# Bos taurus CCT4, T-complex protein 1 subunit delta

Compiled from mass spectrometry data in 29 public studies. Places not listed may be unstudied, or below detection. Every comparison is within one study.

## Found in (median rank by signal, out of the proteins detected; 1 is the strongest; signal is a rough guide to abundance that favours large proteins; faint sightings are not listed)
  MDBK cells (Bos taurus with Caprine alphaherpesvirus 1) — no. 78 of 3100 (1 study)
  MDBK cells — no. 91 of 3100 (1 study)
  endometrial epithelial cells — no. 95 of 1700 (1 study)
  rumen epithelium — no. 190 of 3000 (1 study)
  anterior pituitary — no. 220 of 3800 (1 study)
  blastocyst — no. 180 of 2200 (2 studies, 160 to 200)
  granulosa cells — no. 280 of 4100 (1 study)
  arcuate nucleus — no. 290 of 4300 (1 study)
  embryo — no. 200 of 1700 (1 study)
  8-12 cell embryo — no. 200 of 1600 (1 study)
  kidney — no. 370 of 5200 (1 study)
  cumulus cells — no. 300 of 2100 (1 study)
  corpus luteum — no. 290 of 1700 (1 study)
  4-6 cell embryo — no. 290 of 1600 (1 study)
  testis — no. 520 of 4400 (1 study)
  sperm — no. 340 of 1700 (3 studies, 290 to 410)
  oocytes — no. 270 of 700 (2 studies, 210 to 330)
  myoblasts — no. 720 of 4800 (1 study)
  cerebral cortex — no. 390 of 1200 (1 study)
  submandibular gland — no. 820 of 3100 (1 study)
  skeletal muscle — no. 660 of 940 (1 study)
  vitreous humor — no. 740 of 1200 (1 study)

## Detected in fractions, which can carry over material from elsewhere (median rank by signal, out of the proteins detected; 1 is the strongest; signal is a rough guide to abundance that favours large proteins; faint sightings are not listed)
  lens cortex, insoluble fraction — no. 100 of 1200 (1 study)
  BL20 cells, extracellular vesicles (Bos taurus with Theileria annulata) — no. 81 of 810 (1 study)
  seminal plasma, extracellular vesicles — no. 180 of 1800 (1 study)
  fetal bovine serum, small extracellular vesicles — no. 180 of 800 (1 study)
  uterine fluid, extracellular vesicles — no. 340 of 2100 (1 study)
  rod outer segments, membranes — no. 590 of 2900 (1 study)

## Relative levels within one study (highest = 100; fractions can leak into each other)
  ovarian medulla decellularized extracellular matrix 100, ovarian cortex decellularized extracellular matrix 98, oviduct decellularized extracellular matrix 67, endometrium decellularized extracellular matrix 49

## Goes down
  estrous cycle day 8-12 vs day 5-7, in corpus luteum of German Fleckvieh dairy cows: 1.5× (n=8)
  conventional differentiation medium vs undifferentiated myoblasts in myoblast medium, in primary bovine myoblast lines derived from skeletal muscle and expanded in culture: 1.6× (n=2)